## Whole-body proteome of gravid adult Caenorhabditis elegans hermaphrodites on control RNAi food (1 to 374 of 3368)

Wild-type N2 worms were synchronized as L1 larvae and raised to the gravid adult stage. They fed on E. coli carrying the empty L4440 RNAi vector, the standard negative control for feeding RNAi. Whole worms were lysed directly for proteomic profiling.

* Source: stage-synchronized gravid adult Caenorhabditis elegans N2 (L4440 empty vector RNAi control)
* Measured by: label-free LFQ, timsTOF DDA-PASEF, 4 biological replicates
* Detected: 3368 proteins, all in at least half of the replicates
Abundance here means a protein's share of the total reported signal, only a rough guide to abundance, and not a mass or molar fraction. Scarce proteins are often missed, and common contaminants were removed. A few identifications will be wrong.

Elongation factor 1-alpha (eef-1A.1): 1.2%; Probable arginine kinase F46H5.3 (F46H5.3): 0.8%; Adenosylhomocysteinase (ahcy-1): 0.78%; Fructose-bisphosphate aldolase 2 (WBGene00017166): 0.68%; Large ribosomal subunit protein eL33 (rpl-35A): 0.67%; Vitellogenin-6 (vit-6): 0.61%; Small ribosomal subunit protein eS1 (rps-3A): 0.59%; Large ribosomal subunit protein uL10 (rplp-0): 0.57%; Small ribosomal subunit protein uS2 (rps-0): 0.57%; WBGene00004487: 0.56%; WBGene00004493: 0.56%; Large ribosomal subunit protein uL14 (rpl-23): 0.55%; Vitellogenin-2 (WBGene00006926): 0.52%; ATP synthase subunit beta, mitochondrial (atp-2): 0.46%; ATP synthase subunit alpha, mitochondrial (atp-1): 0.44%; Large ribosomal subunit protein uL1 (rpl-10a): 0.43%; WBGene00006439: 0.43%; Heat shock protein 90 (hsp-90): 0.41%.
Myosin-4 (unc-54): 0.41%; Fatty acid-binding protein homolog 6 (lbp-6): 0.4%; Elongation factor 2 (eef-2): 0.39%; Small ribosomal subunit protein eS4 (rps-4): 0.39%; Large ribosomal subunit protein uL30 (rpl-7): 0.39%; Small ribosomal subunit protein uS15 (rps-13): 0.37%; Paramyosin (unc-15): 0.37%; Small ribosomal subunit protein uS11 (rps-14): 0.37%; Large ribosomal subunit protein uL18 (rpl-5): 0.36%; V-type proton ATPase subunit B 1 (vha-12): 0.35%; Glutamate dehydrogenase (WBGene00014095): 0.33%; Heat shock protein hsp-1 (hsp-1): 0.33%; Large ribosomal subunit protein uL13 (rpl-13A): 0.32%; Vitellogenin-3 (vit-3): 0.32%; 60S ribosomal protein L7a (WBGene00004419): 0.3%; Phosphoethanolamine N-methyltransferase 2 (pmt-2): 0.3%; Vitellogenin-5 (vit-5): 0.3%; Small ribosomal subunit protein uS19 (rps-15): 0.3%.
Small ribosomal subunit protein eS27 (rps-27): 0.28%; Small ribosomal subunit protein uS3 (rps-3): 0.28%; Malate dehydrogenase, mitochondrial (mdh-2): 0.28%; Small ribosomal subunit protein eS8 (rps-8): 0.28%; Large ribosomal subunit protein uL22 (rpl-17): 0.28%; Putative acid phosphatase 6 (WBGene00022245): 0.27%; Probable elongation factor 1-gamma (eef-1G): 0.27%; Small ribosomal subunit protein uS7 (rps-5): 0.25%; WBGene00004480: 0.25%; Enolase (enol-1): 0.25%; Probable acyl-CoA dehydrogenase (WBGene00016943): 0.25%; WBGene00004479: 0.24%; Phosphate carrier protein, mitochondrial (F01G4.6): 0.24%; oligopeptide transporter subunit (oppA): 0.24%; Small ribosomal subunit protein uS12 (rps-23): 0.24%; Large ribosomal subunit protein uL4 (rpl-4): 0.24%; phosphoglycerate kinase (pgk): 0.23%; Polyadenylate-binding protein (WBGene00003902): 0.23%.
Stress-induced protein 1 (sip-1): 0.23%; Galectin (WBGene00002269): 0.23%; Large ribosomal subunit protein eL28 (rpl-28): 0.23%; Vitellogenin-4 (vit-4): 0.23%; WBGene00015565: 0.23%; WBGene00008506: 0.22%; Large ribosomal subunit protein uL11 (rpl-12): 0.22%; V-type proton ATPase 16 kDa proteolipid subunit 2\/3 (WBGene00006912): 0.22%; Protein LSM14 homolog car-1 (car-1): 0.21%; Large ribosomal subunit protein eL6 (rpl-6): 0.21%; Small ribosomal subunit protein RACK1 (rack-1): 0.21%; Malate dehydrogenase (WBGene00018491): 0.21%; Small ribosomal subunit protein eS7 (rps-7): 0.21%; osmotically inducible, stress-inducible membrane protein (osmC): 0.21%; WBGene00004491: 0.21%; Nucleoside diphosphate kinase (WBGene00009119): 0.21%; V-type proton ATPase catalytic subunit A (vha-13): 0.21%; Large ribosomal subunit protein eL36 (rpl-36): 0.21%.
Large ribosomal subunit protein uL23B (rpl-23A.2): 0.2%; Probable voltage-dependent anion-selective channel (vdac-1): 0.2%; Large ribosomal subunit protein uL6 (rpl-9): 0.2%; predicted glutamate:gamma-aminobutyric acid antiporter (xasA): 0.2%; Small ribosomal subunit protein uS9 (rps-16): 0.2%; predicted oxidoreductase, Zn-dependent and NAD(P)-binding (yahK): 0.2%; Eukaryotic translation initiation factor 5A-1 (iff-1): 0.2%; Small ribosomal subunit protein uS4 (rps-9): 0.19%; Probable S-adenosylmethionine synthase 1 (sams-1): 0.19%; Large ribosomal subunit protein uL3 (rpl-3): 0.19%; 14-3-3-like protein 1 (par-5): 0.19%; chaperonin GroEL (groEL): 0.19%; Vitellogenin-1 (vit-1): 0.19%; Probable enoyl-CoA hydratase, mitochondrial (ech-6): 0.19%; Isocitrate dehydrogenase (WBGene00010317): 0.19%; Probable aconitate hydratase, mitochondrial (aco-2): 0.19%; Translationally-controlled tumor protein homolog (tct-1): 0.18%; uridine phosphorylase (udp): 0.18%.
Probable elongation factor 1-beta/1-delta 2 (eef-1B.2): 0.18%; Probable methylmalonate-semialdehyde/malonate-semialdehyde dehydrogenase [acylating], mitochondrial (alh-8): 0.18%; Large ribosomal subunit protein eL19 (rpl-19): 0.18%; Titin homolog (ttn-1): 0.18%; Large ribosomal subunit protein uL16 (rpl-10L): 0.17%; Large ribosomal subunit protein eL13 (rpl-13): 0.17%; cysteine synthase A, O-acetylserine sulfhydrolase A subunit (cysK): 0.17%; Transcription factor BTF3 homolog (icd-1): 0.17%; Large ribosomal subunit protein eL21 (rpl-21): 0.17%; Small ribosomal subunit protein eS19 (rps-19): 0.17%; GTP-binding nuclear protein ran-1 (ran-1): 0.17%; Large ribosomal subunit protein eL20 (rpl-18A): 0.17%; WBGene00006924: 0.16%; Large ribosomal subunit protein eL18 (rpl-18): 0.16%; Peroxiredoxin prdx-2 (prdx-2): 0.16%; Large ribosomal subunit protein uL2 (rpl-8): 0.16%; 14-3-3-like protein 2 (ftt-2): 0.16%; WBGene00022089: 0.16%.
Ubiquitin-ribosomal protein eL40 fusion protein (ubq-2): 0.16%; 32 kDa beta-galactoside-binding lectin (lec-1): 0.16%; Large ribosomal subunit protein uL24 (rpl-26): 0.16%; WBGene00000473: 0.15%; Actin-5 (WBGene00000067): 0.15%; Probable citrate synthase, mitochondrial (cts-1): 0.15%; Putative aldehyde dehydrogenase family 7 member A1 homolog (alh-9): 0.15%; WBGene00004489: 0.15%; WBGene00009952: 0.15%; polynucleotide phosphorylase/polyadenylase (pnp): 0.15%; Histone H4 (his-1): 0.15%; outer membrane porin 1a (Ia (ompF): 0.15%; Large ribosomal subunit protein P2 (rplp-2.1): 0.15%; WBGene00021236: 0.14%; WBGene00016435: 0.14%; WBGene00000988: 0.14%; WBGene00000230: 0.14%; WBGene00021350: 0.14%.
WBGene00011232: 0.14%; outer membrane protein X (ompX): 0.14%; Heat shock protein hsp-6 (hsp-6): 0.14%; Mitochondrial prohibitin complex protein 2 (phb-2): 0.14%; Peptidyl-prolyl cis-trans isomerase 7 (cyn-7): 0.14%; Probable ornithine aminotransferase, mitochondrial (oatr-1): 0.14%; Large ribosomal subunit protein eL22 (rpl-22): 0.14%; Protein disulfide-isomerase (WBGene00003964): 0.14%; Small ribosomal subunit protein eS17 (rps-17): 0.14%; Serine hydroxymethyltransferase (mel-32): 0.14%; triosephosphate isomerase (tpiA): 0.14%; Triosephosphate isomerase (tpi-1): 0.14%; elongation factor EF-2 (fusA): 0.13%; Cytochrome b-c1 complex subunit 1, mitochondrial (ucr-1): 0.13%; Chaperonin homolog Hsp-60, mitochondrial (hsp-60): 0.13%; Small ribosomal subunit protein eS12 (rps-12): 0.13%; Small ribosomal subunit protein eS25 (rps-25): 0.13%; pyruvate kinase (pykF): 0.13%.
Protein disulfide-isomerase 2 (WBGene00003963): 0.13%; Succinate--CoA ligase [ADP-forming] subunit beta, mitochondrial (suca-1): 0.13%; WBGene00000475: 0.13%; WBGene00000779: 0.13%; WBGene00007385: 0.13%; malate dehydrogenase (mdh): 0.12%; WBGene00003982: 0.12%; Large ribosomal subunit protein eL43 (rpl-37A): 0.12%; 50S ribosomal protein L1 (rplA): 0.12%; Galectin (WBGene00002273): 0.12%; outer membrane porin protein C (ompC): 0.12%; beta-D-galactosidase (lacZ): 0.12%; Cytochrome c 2.1 (cyc-2.1): 0.12%; Staphylococcal nuclease domain-containing protein (WBGene00006626): 0.12%; DNA protection protein (dps): 0.12%; WBGene00006587: 0.12%; Mitochondrial prohibitin complex protein 1 (phb-1): 0.12%; WBGene00004426: 0.12%.
cytidine deaminase (cdd): 0.12%; Large ribosomal subunit protein eL24 (rpl-24): 0.12%; Actin-2 (act-2): 0.12%; Probable succinyl-CoA:3-ketoacid coenzyme A transferase, mitochondrial (C05C10.3): 0.12%; Protein F37C4.5 (F37C4.5): 0.12%; Protein disulfide-isomerase 1 (pdi-1): 0.11%; Transaldolase (WBGene00021286): 0.11%; WBGene00007463: 0.11%; Long chain fatty acid elongase 1 (elo-1): 0.11%; WBGene00019064: 0.11%; V-type proton ATPase subunit E (vha-8): 0.11%; WBGene00020808: 0.11%; Ras GTPase-activating protein-binding protein gtbp-1 (gtbp-1): 0.11%; Probable galaptin lec-8 (lec-8): 0.11%; fructose-bisphosphate aldolase (fbaA): 0.11%; glutamate decarboxylase A, PLP-dependent (gadA): 0.11%; Large ribosomal subunit protein eL27 (rpl-27): 0.11%; Probable electron transfer flavoprotein subunit alpha, mitochondrial (F27D4.1): 0.11%.
WBGene00021883: 0.11%; Tubulin alpha chain (WBGene00006533): 0.11%; hydroperoxidase HPII(III) (catalase) (katE): 0.11%; Heat shock 70 kDa protein C (hsp-3): 0.11%; Calreticulin (crt-1): 0.11%; WBGene00017075: 0.11%; WBGene00017500: 0.11%; Eukaryotic translation initiation factor 5A-2 (iff-2): 0.11%; WBGene00020369: 0.11%; fused acetaldehyde-CoA dehydrogenase/iron-dependent alcohol dehydr (adhE): 0.11%; PEP-protein phosphotransferase of PTS system (enzyme I) (ptsI): 0.11%; phosphoglyceromutase (gpmA): 0.1%; 30S ribosomal protein S7 (rpsG): 0.1%; Hydroxyacid-oxoacid transhydrogenase, mitochondrial (hphd-1): 0.1%; predicted outer membrane lipoprotein (ybaY): 0.1%; WBGene00020915: 0.1%; 40S ribosomal protein S6 (WBGene00004475): 0.1%; rRNA 2'-O-methyltransferase fibrillarin (fib-1): 0.099%.
WBGene00004448: 0.098%; Actin-depolymerizing factor 1, isoforms a/b (F53E2.2): 0.098%; 30S ribosomal protein S1 (rpsA): 0.098%; protein disaggregation chaperone (clpB): 0.097%; Large ribosomal subunit protein uL29 (rpl-35): 0.097%; ATP-dependent RNA helicase cgh-1 (cgh-1): 0.096%; WBGene00022114: 0.096%; Nucleolar protein 56 (nol-56): 0.095%; Intermediate filament protein ifc-1 (ifc-1): 0.094%; Aldehyde dehydrogenase (WBGene00000107): 0.094%; Glucose-6-phosphate isomerase (WBGene00013597): 0.094%; WBGene00004444: 0.093%; dipeptide transporter (dppA): 0.093%; Putative ATP synthase subunit f, mitochondrial (R53.4): 0.093%; WBGene00016653: 0.093%; WBGene00021088: 0.093%; Galectin (WBGene00002272): 0.092%; Probable 4-aminobutyrate aminotransferase, mitochondrial (gta-1): 0.092%.
WBGene00004446: 0.092%; deoxyribose-phosphate aldolase (deoC): 0.092%; aldehyde dehydrogenase A, NAD-linked (aldA): 0.091%; Alkyldihydroxyacetonephosphate synthase (ads-1): 0.091%; Small ribosomal subunit protein uS5 (rps-2): 0.09%; WBGene00018701: 0.09%; Succinate--CoA ligase [ADP/GDP-forming] subunit alpha, mitochondrial (sucl-1): 0.09%; 2-oxoglutarate dehydrogenase, mitochondrial (ogdh-1): 0.09%; Dihydrolipoyllysine-residue acetyltransferase component of pyruvate dehydrogenase complex, mitochondrial (dlat-1): 0.089%; dihydrolipoamide dehydrogenase (lpdA): 0.089%; WBGene00019893: 0.089%; Small ribosomal subunit protein eS28 (rps-28): 0.089%; ATP synthase F(0) complex subunit B2, mitochondrial (asb-2): 0.089%; WBGene00011128: 0.088%; predicted hydrolase (yidA): 0.088%; WBGene00000474: 0.087%; UDP-glucuronosyltransferase (WBGene00007455): 0.087%; 3-hydroxyisobutyryl-CoA hydrolase, mitochondrial (WBGene00017301): 0.087%.
50S ribosomal protein L6 (rplF): 0.086%; Dihydrolipoamide S-succinyltransferase (WBGene00020950): 0.086%; WBGene00020166: 0.086%; predicted glutathione peroxidase (btuE): 0.086%; Proteasome subunit alpha type-5 (pas-5): 0.086%; Acetyl-CoA acetyltransferase homolog, mitochondrial (kat-1): 0.086%; F0F1 ATP synthase subunit beta (atpD): 0.085%; WBGene00016630: 0.084%; TrpR binding protein WrbA (wrbA): 0.084%; Propionyl-CoA carboxylase alpha chain, mitochondrial (pcca-1): 0.084%; Cytochrome b-c1 complex subunit Rieske, mitochondrial (WBGene00002162): 0.084%; Large ribosomal subunit protein P1 (rplp-1): 0.084%; superoxide dismutase, Mn (sodA): 0.084%; 50S ribosomal protein L2 (rplB): 0.083%; WBGene00012664: 0.083%; Aspartate aminotransferase (WBGene00015778): 0.083%; pyruvate formate lyase I (pflB): 0.083%; outer membrane lipoprotein (slp): 0.082%.
Putative aminopeptidase W07G4.4 (lap-2): 0.08%; 4-hydroxyphenylpyruvate dioxygenase (hpd-1): 0.08%; WBGene00001404: 0.08%; Aspartic protease 1 (asp-1): 0.08%; transaldolase A (talA): 0.08%; recombinase A (recA): 0.08%; Troponin T (mup-2): 0.079%; Stress-induced-phosphoprotein 1 (sti-1): 0.079%; T-complex protein 1 subunit epsilon (WBGene00000380): 0.078%; Disorganized muscle protein 1 (dim-1): 0.078%; WBGene00008262: 0.078%; Prion-like (glutamine/asparagine-rich) domain bearing protein pqn-59 (pqn-59): 0.078%; mannitol-1-phosphate 5-dehydrogenase (mtlD): 0.077%; peptidoglycan-associated outer membrane lipoprotein (pal): 0.077%; Dihydrolipoyl dehydrogenase, mitochondrial (dld-1): 0.077%; ATP-dependent RNA helicase glh-1 (glh-1): 0.077%; fructose-bisphosphate aldolase (fbaB): 0.076%; phosphopentomutase (deoB): 0.076%.
inorganic pyrophosphatase (ppa): 0.075%; Peptidylprolyl isomerase (WBGene00001427): 0.075%; elongation factor Ts (tsf): 0.075%; Intermediate filament protein ifb-2 (ifb-2): 0.075%; Annexin (WBGene00003588): 0.074%; 2,5-diketo-D-gluconate reductase A (dkgA): 0.074%; DNA-binding response regulator in two-component regulatory system (arcA): 0.074%; maltoporin precursor (lamB): 0.074%; T-complex protein 1 subunit eta (WBGene00020391): 0.074%; Protein disulfide-isomerase A6 homolog (pdi-6): 0.074%; Folate-like transporter 2 (folt-2): 0.073%; NAD(P)H:quinone oxidoreductase (ytfG): 0.073%; Probable pyruvate dehydrogenase E1 component subunit alpha, mitochondrial (pdha-1): 0.073%; predicted hydrolase (ycaC): 0.073%; Superoxide dismutase [Cu-Zn] (sod-1): 0.071%; Homogentisate 1,2-dioxygenase (hgo-1): 0.071%; 30S ribosomal protein S5 (rpsE): 0.071%; Fatty acid-binding protein homolog 9 (lbp-9): 0.071%.
Probable isocitrate dehydrogenase [NAD] subunit alpha, mitochondrial (idha-1): 0.071%; V-type proton ATPase subunit D (vha-14): 0.071%; WBGene00022235: 0.071%; WBGene00000181: 0.071%; cryptic curlin major subunit (csgA): 0.07%; 30S ribosomal protein S4 (rpsD): 0.07%; Probable V-type proton ATPase subunit H 2 (vha-15): 0.07%; WBGene00013311: 0.07%; Pyruvate dehydrogenase E1 component subunit beta, mitochondrial (pdhb-1): 0.07%; Fructose-bisphosphate aldolase 1 (aldo-1): 0.069%; Eukaryotic initiation factor 4A (inf-1): 0.069%; malate synthase (aceB): 0.068%; Tubulin beta-2 chain (tbb-2): 0.068%; Transitional endoplasmic reticulum ATPase homolog 1 (cdc-48.1): 0.068%; alcohol dehydrogenase (adhP): 0.068%; Proteasome subunit alpha type-1 (pas-6): 0.068%; Probable 26S proteasome regulatory subunit 10B (rpt-4): 0.068%; Tubulin alpha-2 chain (tba-2): 0.068%.
Leucine aminopeptidase 1 (lap-1): 0.067%; 6-phosphogluconate dehydrogenase, decarboxylating (T25B9.9): 0.067%; Nascent polypeptide-associated complex subunit alpha (WBGene00022042): 0.066%; Adenylate kinase (let-754): 0.066%; Bifunctional glyoxylate cycle protein (icl-1): 0.066%; Probable phosphoglycerate kinase (pgk-1): 0.065%; WBGene00000991: 0.065%; 50S ribosomal protein L10 (rplJ): 0.065%; Proteasome subunit alpha type-6 (pas-1): 0.065%; 50S ribosomal protein L14 (rplN): 0.064%; T-complex protein 1 subunit beta (cct-2): 0.064%; WBGene00009621: 0.064%; Glycine cleavage system P protein (WBGene00020022): 0.064%; 50S ribosomal protein L13 (rplM): 0.064%; Heat shock protein 110 (hsp-110): 0.064%; Large ribosomal subunit protein eL42 (rpl-36A): 0.064%; WBGene00016333: 0.063%; WBGene00017734: 0.063%.
Probable fumarate hydratase, mitochondrial (WBGene00001503): 0.063%; Small ribosomal subunit protein eS26 (rps-26): 0.063%; glutamine ABC transporter periplasmic protein (glnH): 0.063%; Eukaryotic translation initiation factor 3 subunit D (eif-3.D): 0.062%; Peptidylprolyl isomerase (WBGene00001431): 0.062%; 30S ribosomal protein S6 (rpsF): 0.062%; Dolichyl-diphosphooligosaccharide--protein glycosyltransferase subunit 1 (ribo-1): 0.062%; hypothetical protein (yciE): 0.062%; UDP-glucose 4-epimerase (gale-1): 0.062%; Succinate dehydrogenase [ubiquinone] flavoprotein subunit, mitochondrial (sdha-1): 0.061%; WBGene00010357: 0.061%; WBGene00019890: 0.061%; Fumarylacetoacetase (fah-1): 0.061%; Lamin-1 (lmn-1): 0.06%; Kynureninase (kynu-1): 0.06%; Eukaryotic translation initiation factor 3 subunit F (eif-3.F): 0.06%; WBGene00017440: 0.06%; Large ribosomal subunit protein uL5A (rpl-11.1): 0.06%.
T-complex protein 1 subunit theta (cct-8): 0.06%; Lipid droplet localized protein (ldp-1): 0.06%; Probable phosphoserine aminotransferase (F26H9.5): 0.06%; WBGene00000869: 0.06%; WBGene00020347: 0.06%; dihydrolipoamide acetyltransferase (aceF): 0.06%; predicted S-transferase (yghU): 0.059%; elongation factor P (efp): 0.059%; Proteasome subunit beta (WBGene00003948): 0.059%; Endoplasmin homolog (enpl-1): 0.059%; glucose-6-phosphate isomerase (pgi): 0.059%; 50S ribosomal protein L3 (rplC): 0.059%; Myosin, essential light chain (mlc-3): 0.059%; Spliceosome RNA helicase DDX39B homolog (hel-1): 0.058%; WBGene00019492: 0.058%; Conserved regulator of innate immunity protein 3 (cri-3): 0.058%; WBGene00002077: 0.058%; WBGene00013238: 0.058%.
NADH dehydrogenase (WBGene00019401): 0.058%; WBGene00012018: 0.058%; WBGene00011038: 0.058%; Large ribosomal subunit protein uL23A (rpl-23A.1): 0.058%; Eukaryotic translation initiation factor 6 (eif-6): 0.058%; Troponin I 2 (unc-27): 0.058%; Lipoamide acyltransferase component of branched-chain alpha-keto acid dehydrogenase complex, mitochondrial (dbt-1): 0.058%; WBGene00021355: 0.057%; WBGene00018393: 0.057%; Argonaute protein wago-1 (wago-1): 0.057%; Tubulin beta chain (WBGene00006536): 0.057%; WBGene00006888: 0.057%; stress protein, member of the CspA-family (cspC): 0.057%; WBGene00010266: 0.057%.

Yolk proteins, including several vitellogenins, rank among the most abundant proteins, as expected in egg-bearing hermaphrodites. The body-wall muscle myosin UNC-54 and paramyosin UNC-15 are also prominent, alongside ribosomal proteins and translation elongation factors. Because whole worms were analysed, proteins from the bacterial food in the gut can also be detected.